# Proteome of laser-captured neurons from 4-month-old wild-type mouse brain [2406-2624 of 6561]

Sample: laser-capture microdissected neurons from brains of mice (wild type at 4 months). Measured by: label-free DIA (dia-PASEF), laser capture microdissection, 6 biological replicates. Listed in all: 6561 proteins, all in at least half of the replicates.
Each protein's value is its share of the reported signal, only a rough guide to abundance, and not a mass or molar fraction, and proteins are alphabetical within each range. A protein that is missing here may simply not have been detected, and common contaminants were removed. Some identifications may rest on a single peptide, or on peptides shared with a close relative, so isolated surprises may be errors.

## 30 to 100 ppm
gene	protein_id	name
Acot11	Q8VHQ9	Acyl-coenzyme A thioesterase 11
Adgrb2	Q8CGM1	Adhesion G protein-coupled receptor B2
Adgrg1	Q8K209	Adhesion G-protein coupled receptor G1
Adgrl1	E9Q3V9	Adhesion G protein-coupled receptor L1
Agap2	Q3UHD9	Arf-GAP with GTPase, ANK repeat and PH domain-containing protein 2
Ago1	Q8CJG1	Protein argonaute-1
Akap7	Q7TN79	A-kinase anchor protein 7 isoform gamma
Anapc4	Q91W96	Anaphase-promoting complex subunit 4
Ankrd17	Q99NH0	Ankyrin repeat domain-containing protein 17
Arf5	P84084	ADP-ribosylation factor 5
Arhgap26	Q6ZQ82	Rho GTPase-activating protein 26
Arhgef11	Q68FM7	Rho guanine nucleotide exchange factor (GEF) 11
Arl8a	Q8VEH3	ADP-ribosylation factor-like protein 8A
Asphd2	Q80VP9	Aspartate beta-hydroxylase domain-containing protein 2
Atat1	Q8K341	Alpha-tubulin N-acetyltransferase 1
Atp5pf	P97450	ATP synthase peripheral stalk subunit F6, mitochondrial
Babam2	Q8K3W0	BRISC and BRCA1-A complex member 2
Bcat2	O35855	Branched-chain-amino-acid aminotransferase, mitochondrial
Bnip1	Q6QD59	Vesicle transport protein SEC20
C130040N14Rik	Q3US44	Uncharacterized protein
Cacna1b	O55017	Voltage-dependent N-type calcium channel subunit alpha-1B
Cacng3	Q9JJV5	Voltage-dependent calcium channel gamma-3 subunit
Camsap2	Q8C1B1	Calmodulin-regulated spectrin-associated protein 2
Carmil2	S0DHL8	Capping protein regulator and myosin 1 linker 2
Ccdc6	D3YZP9	Coiled-coil domain-containing protein 6
Cd38	P56528	ADP-ribosyl cyclase/cyclic ADP-ribose hydrolase 1
Cdc42ep4	Q9JM96	Cdc42 effector protein 4
Cds1	P98191	Phosphatidate cytidylyltransferase 1
Celf5	D3Z4C5	CUGBP, Elav-like family member 5
Chn1	Q91V57	N-chimaerin
Chordc1	Q9D1P4	Cysteine and histidine-rich domain-containing protein 1
Clasp1	A0A087WNW8	CLIP associating protein 1
Cldn12	Q9ET43	Claudin-12
Clip1	D3Z2Z1	CAP-GLY domain containing linker protein 1
Clip3	B9EHT4	CAP-Gly domain-containing linker protein 3
Clns1a	Q61189	Methylosome subunit pICln
Cluh	A0A0R4J140	Clustered mitochondria protein homolog
Col11a2	Q64739	Collagen alpha-2(XI) chain
Coq7	P97478	NADPH-dependent 3-demethoxyubiquinone 3-hydroxylase, mitochondrial
Cox20	Q9D7J4	Cytochrome c oxidase assembly protein COX20, mitochondrial
Cpsf3	Q9QXK7	Cleavage and polyadenylation specificity factor subunit 3
Csk	P41241	Tyrosine-protein kinase CSK
Cul2	Q9D4H8	Cullin-2
Cuta	Q9CQ89	Protein CutA
Cyb5r1	Q9DB73	NADH-cytochrome b5 reductase 1
Cyld	Q80TQ2	Ubiquitin carboxyl-terminal hydrolase CYLD
Ddx19a	Q61655	ATP-dependent RNA helicase DDX19A
Dgkb	Q6NS52	Diacylglycerol kinase beta
Dgkh	D3YXJ0	Diacylglycerol kinase eta
Dgkz	Q80UP3	Diacylglycerol kinase zeta
Dhcr7	O88455	7-dehydrocholesterol reductase
Dhrs7	Q9CXR1	Dehydrogenase/reductase SDR family member 7
Dip2c	B2RQ71	Dip2c protein
Dock4	P59764	Dedicator of cytokinesis protein 4
Egr3	P43300	Early growth response protein 3
Eif2s1	Q6ZWX6	Eukaryotic translation initiation factor 2 subunit 1
Epha5	Q60629	Ephrin type-A receptor 5
Ermp1	Q3UVK0	Endoplasmic reticulum metallopeptidase 1
Eva1a	Q91WM6	Protein eva-1 homolog A
Exoc7	O35250	Exocyst complex component 7
Fam234b	Q8BYI8	Protein FAM234B
Fdps	Q920E5	Farnesyl pyrophosphate synthase
Flywch1	Q8CI03	FLYWCH-type zinc finger-containing protein 1
G3bp1	P97855	Ras GTPase-activating protein-binding protein 1
Galc	P54818	Galactocerebrosidase
Galnt2	Q6PB93	Polypeptide N-acetylgalactosaminyltransferase 2
Gamt	O35969	Guanidinoacetate N-methyltransferase
Gap43	P06837	Neuromodulin
Gipc1	Q9Z0G0	PDZ domain-containing protein GIPC1
Glrx5	Q80Y14	Glutaredoxin-related protein 5, mitochondrial
Gm49510	A0A2R8W6I7	Predicted gene, 49510
Gna12	P27600	Guanine nucleotide-binding protein subunit alpha-12
Gne	Q91WG8	Bifunctional UDP-N-acetylglucosamine 2-epimerase/N-acetylmannosamine kinase
GOLGA7B	Q9D428	Golgin subfamily A member 7B
Gpat3	Q8C0N2	Glycerol-3-phosphate acyltransferase 3
Gpc4	P51655	Glypican-4
Grm3	Q9QYS2	Metabotropic glutamate receptor 3
Gtpbp1	O08582	GTP-binding protein 1
Gtpbp4	Q99ME9	GTP-binding protein 4
Haghl	Q9DB32	Hydroxyacylglutathione hydrolase-like protein
Hapln4	Q80WM4	Hyaluronan and proteoglycan link protein 4
Hecw2	Q6I6G8	E3 ubiquitin-protein ligase HECW2
Hid1	Q8R1F6	Protein HID1
Hint2	Q9D0S9	Adenosine 5'-monophosphoramidase HINT2
Igsf11	P0C673	Immunoglobulin superfamily member 11
Inpp5f	Q8CDA1	Phosphatidylinositide phosphatase SAC2
Ipcef1	Q5DU31	Interactor protein for cytohesin exchange factors 1
Isca1	Q9D924	Iron-sulfur cluster assembly 1 homolog, mitochondrial
Jagn1	Q5XKN4	Protein jagunal homolog 1
Jph1	Q9ET80	Junctophilin-1
Khdrbs1	Q60749	KH domain-containing, RNA-binding, signal transduction-associated protein 1
Lamtor1	Q9CQ22	Ragulator complex protein LAMTOR1
Lcp1	Q61233	Plastin-2
Lgi2	Q8K4Z0	Leucine-rich repeat LGI family member 2
Lpl	P11152	Lipoprotein lipase
Lrp1b	Q9JI18	Low-density lipoprotein receptor-related protein 1B
Luc7l	Q9CYI4	Putative RNA-binding protein Luc7-like 1
Maged1	Q9QYH6	Melanoma-associated antigen D1
Mapkap1	Q8BKH7	Target of rapamycin complex 2 subunit MAPKAP1
Mblac2	Q8BL86	Acyl-coenzyme A thioesterase MBLAC2
Mrpl28	Q9D1B9	Large ribosomal subunit protein bL28m
Mrpl3	Q99N95	Large ribosomal subunit protein uL3m
Mrpl4	Q9DCU6	Large ribosomal subunit protein uL4m
Mrpl43	Q99N89	Large ribosomal subunit protein mL43
Mtx3	D3YTP3	Metaxin
Mybbp1a	Q7TPV4	Myb-binding protein 1A
Nab2	Q61127	NGFI-A-binding protein 2
Nacc1	Q7TSZ8	Nucleus accumbens-associated protein 1
Ncbp2	Q9CQ49	Nuclear cap-binding protein subunit 2
Nck2	O55033	Cytoplasmic protein NCK2
Ncoa5	Q91W39	Nuclear receptor coactivator 5
Ndufaf2	Q59J78	NADH dehydrogenase [ubiquinone] 1 alpha subcomplex assembly factor 2
Nell2	Q61220	Protein kinase C-binding protein NELL2
Nf1	Q04690	Neurofibromin
Nfu1	Q9QZ23	NFU1 iron-sulfur cluster scaffold homolog, mitochondrial
Nlgn1	Q99K10	Neuroligin-1
Nol3	Q9D1X0	Nucleolar protein 3
Nolc1	E9Q5C9	Nucleolar and coiled-body phosphoprotein 1
Npc1	O35604	NPC intracellular cholesterol transporter 1
Nrdc	Q8BHG1	Nardilysin
Nudcd2	Q9CQ48	NudC domain-containing protein 2
Nup210	Q9QY81	Nuclear pore membrane glycoprotein 210
Nup58	Q8R332	Nucleoporin p58/p45
Nup85	Q8R480	Nuclear pore complex protein Nup85
Nup88	Q8CEC0	Nuclear pore complex protein Nup88
Ociad1	Q9CRD0	OCIA domain-containing protein 1
Olfm3	P63056	Noelin-3
Oplah	Q8K010	5-oxoprolinase
Pelp1	Q9DBD5	Proline-, glutamic acid- and leucine-rich protein 1
Pgam5	Q8BX10	Serine/threonine-protein phosphatase PGAM5, mitochondrial
Pgp	Q8CHP8	Glycerol-3-phosphate phosphatase
Phaf1	Q922R1	Phagosome assembly factor 1
Phospho1	Q8R2H9	Phosphoethanolamine/phosphocholine phosphatase
Pigu	Q8K358	GPI-anchor transamidase component PIGU
Pik3r2	O08908	Phosphatidylinositol 3-kinase regulatory subunit beta
Plekha5	E9Q6H8	Pleckstrin homology domain containing, family A member 5
Pmm1	O35621	Phosphomannomutase 1
Pmpcb	Q9CXT8	Mitochondrial-processing peptidase subunit beta
Pomgnt2	Q8BW41	Protein O-linked-mannose beta-1,4-N-acetylglucosaminyltransferase 2
Ppm1f	Q8CGA0	Protein phosphatase 1F
Ppp2r3d	Q9Z176	Serine/threonine-protein phosphatase 2A regulatory subunit B'' subunit delta
Ppp2r5a	Q6PD03	Serine/threonine-protein phosphatase 2A 56 kDa regulatory subunit alpha isoform
Ppp6r3	Q922D4	Serine/threonine-protein phosphatase 6 regulatory subunit 3
Ppt1	O88531	Palmitoyl-protein thioesterase 1
Pptc7	Q6NVE9	Protein phosphatase PTC7 homolog
Prkcd	P28867	Protein kinase C delta type
Prp4k	Q61136	Serine/threonine-protein kinase PRP4 homolog
Psmd9	Q9CR00	26S proteasome non-ATPase regulatory subunit 9
Ptgr2	Q8VDQ1	Prostaglandin reductase 2
Ptpn5	P54830	Tyrosine-protein phosphatase non-receptor type 5
Ptpre	P49446	Receptor-type tyrosine-protein phosphatase epsilon
Rab11fip2	G3XA57	Rab11 family-interacting protein 2
Rab24	P35290	Ras-related protein Rab-24
Rab33b	O35963	Ras-related protein Rab-33B
Rab39b	Q8BHC1	Ras-related protein Rab-39B
Rabep1	O35551	Rab GTPase-binding effector protein 1
Rabgap1l	A6H6A9	Rab GTPase-activating protein 1-like
Ralbp1	Q62172	RalA-binding protein 1
Rap2b	P61226	Ras-related protein Rap-2b
Rapgef1	A0A5F8MPI9	Rap guanine nucleotide exchange factor (GEF) 1
Rbx1	P62878	E3 ubiquitin-protein ligase RBX1
Rcc2	Q8BK67	Protein RCC2
Rftn2	Q8CHX7	Raftlin-2
Rhoa	Q9QUI0	Transforming protein RhoA
Ric8a	Q3TIR3	Chaperone Ric-8A
Rims3	Q80U57	Regulating synaptic membrane exocytosis protein 3
Rnf126	Q91YL2	E3 ubiquitin-protein ligase RNF126
RtcA	Q9D7H3	RNA 3'-terminal phosphate cyclase
Rufy2	Q8R4C2	RUN and FYVE domain-containing protein 2
Ryr2	E9Q401	Ryanodine receptor 2
S1pr1	O08530	Sphingosine 1-phosphate receptor 1
Scp2	P32020	Sterol carrier protein 2
Selenot	P62342	Thioredoxin reductase-like selenoprotein T
Sh3bgrl2	Q8BG73	SH3 domain-binding glutamic acid-rich-like protein 2
Slc22a17	Q9D9E0	Solute carrier family 22 member 17
Slc39a6	Q8C145	Zinc transporter ZIP6
Slc8a1	P70414	Sodium/calcium exchanger 1
Slc9a1	Q61165	Sodium/hydrogen exchanger 1
Smad2	Q62432	Mothers against decapentaplegic homolog 2
Smarca5	Q91ZW3	SWI/SNF-related matrix-associated actin-dependent regulator of chromatin subfamily A member 5
Smc3	Q9CW03	Structural maintenance of chromosomes protein 3
Smpd4	Q6ZPR5	Sphingomyelin phosphodiesterase 4
Spryd7	Q3TFQ1	SPRY domain-containing protein 7
Srek1	Q8BZX4	Splicing regulatory glutamine/lysine-rich protein 1
Srr	Q9QZX7	Serine racemase
Supt16h	Q920B9	FACT complex subunit SPT16
Supt5h	O55201	Transcription elongation factor SPT5
Surf4	Q64310	Surfeit locus protein 4
Svip	Q3UZP4	Small VCP/p97-interacting protein
Tacc1	Q6Y685	Transforming acidic coiled-coil-containing protein 1
Tbr1	Q64336	T-box brain protein 1
Thnsl1	Q8BH55	Threonine synthase-like 1
Tmed2	Q9R0Q3	Transmembrane emp24 domain-containing protein 2
Tmem132a	Q922P8	Transmembrane protein 132A
Tomm34	Q9CYG7	Mitochondrial import receptor subunit TOM34
Trappc2l	Q9JME7	Trafficking protein particle complex subunit 2-like protein
Tspyl4	Q8VD63	Testis-specific Y-encoded-like protein 4
Ttn	A2ASS6	Titin
Ttyh3	Q6P5F7	Protein tweety homolog 3
Tuba8	Q9JJZ2	Tubulin alpha-8 chain
Tubg2	Q8VCK3	Tubulin gamma-2 chain
Txn	P10639	Thioredoxin
Ubxn7	G5E8R8	UBX domain-containing protein 7
uc007hrv.1	uc007hrv.1	Sfi1 (from geneSymbol)
Usp15	Q8R5H1	Ubiquitin carboxyl-terminal hydrolase 15
Vcpip1	Q8CDG3	Deubiquitinating protein VCPIP1
Vim	P20152	Vimentin
Vps33b	P59016	Vacuolar protein sorting-associated protein 33B
Vps36	Q91XD6	Vacuolar protein-sorting-associated protein 36
Vta1	Q9CR26	Vacuolar protein sorting-associated protein VTA1 homolog
Washc5	Q8C2E7	WASH complex subunit 5
Wasl	Q91YD9	Actin nucleation-promoting factor WASL
Wdr5	P61965	WD repeat-containing protein 5
Wdr91	Q7TMQ7	WD repeat-containing protein 91
Wrnip1	Q91XU0	ATPase WRNIP1
Xpo7	Q9EPK7	Exportin-7
Xrn2	Q9DBR1	5'-3' exoribonuclease 2
Ythdc2	B2RR83	3'-5' RNA helicase YTHDC2
Zswim8	Q3UHH1	Zinc finger SWIM domain-containing protein 8